**Bos taurus BLVRA Biliverdin reductase A**

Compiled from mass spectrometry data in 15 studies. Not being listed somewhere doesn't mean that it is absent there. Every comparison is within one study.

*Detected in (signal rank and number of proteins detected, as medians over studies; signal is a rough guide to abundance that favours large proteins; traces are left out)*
• submandibular gland: no. 140 of 3100 (1 study)
• cumulus cells: no. 190 of 2100 (1 study)
• kidney: no. 380 of 5200 (1 study)
• testis: no. 370 of 4400 (1 study)
• granulosa cells: no. 500 of 4100 (1 study)
• endometrial epithelial cells: no. 600 of 1700 (1 study)
• anterior pituitary: no. 1100 of 3800 (1 study)
• corpus luteum: no. 790 of 1700 (1 study)
• MDBK cells: no. 1100 of 3100 (1 study)
• milk somatic cells: no. 850 of 1500 (1 study)
• MDBK cells (Bos taurus with Caprine alphaherpesvirus 1): no. 1200 of 3100 (1 study)
• 8-12 cell embryo: no. 960 of 1600 (1 study)
• arcuate nucleus: no. 1700 of 4300 (1 study)
• blastocyst: no. 1200 of 2300 (1 study)
• rumen epithelium: no. 1500 of 3000 (1 study)

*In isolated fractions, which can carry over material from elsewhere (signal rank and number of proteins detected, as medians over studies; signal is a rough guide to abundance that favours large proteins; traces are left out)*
• seminal plasma, extracellular vesicles: no. 360 of 1800 (1 study)

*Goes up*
• pregnancy month >7 vs month 1-2, in corpus luteum of German Fleckvieh dairy cows: 1.5× (n=8)